**T-cell leukemia/lymphoma protein 1B (TCL1B) in Homo sapiens**

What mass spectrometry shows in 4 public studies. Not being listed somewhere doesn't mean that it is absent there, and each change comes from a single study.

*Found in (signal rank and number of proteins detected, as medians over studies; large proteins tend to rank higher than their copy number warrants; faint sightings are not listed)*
• 2-cell embryo [rank 100 of 6100 (1 study)]
• germinal vesicle oocytes [rank 110 of 6000 (1 study)]
• blastocyst [rank 180 of 5800 (1 study)]
• oocytes [rank 920 of 1900 (1 study)]
• trophectoderm-like cells [rank 5800 of 8600 (1 study)]

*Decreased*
• human OCI-Ly18 diffuse large B cell lymphoma cells; EZH2 inhibitor vs DMSO: 1.5x (n=4)
• human OCI-Ly18 diffuse large B cell lymphoma cells; DOT1L inhibitor plus EZH2 inhibitor vs DMSO: 2.1x (n=4)